RAD18 – Postreplication repair E3 ubiquitin-protein ligase RAD18, Saccharomyces cerevisiae [P10862]

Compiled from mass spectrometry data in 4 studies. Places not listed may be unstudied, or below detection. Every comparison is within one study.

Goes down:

- nitrogen limitation (C/N 50) vs carbon limitation [Saccharomyces cerevisiae chemostat cultures at dilution rate 0.2 per hour]: 1.5× (n=2)

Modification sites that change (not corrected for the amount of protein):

- S153 phosphorylation (P10862): rapamycin for 1 h vs untreated, in npr1 deletion cells [Saccharomyces cerevisiae cells grown in synthetic dextrose complete medium]: 1.7× higher (n=3)
- S153 phosphorylation (P10862): nitrogen starvation vs exponential growth, wild type [Saccharomyces cerevisiae wild-type cells grown in synthetic dextrose complete medium]: 2.3× lower (n=6)
- S470 phosphorylation (P10862): starvation vs exponential growth [Saccharomyces cerevisiae BY4741 cells]: quantified only in Exponential (n=2)
- T446 phosphorylation (P10862): nitrogen starvation vs exponential growth, wild type [Saccharomyces cerevisiae wild-type cells grown in synthetic dextrose complete medium]: 2× lower (n=6)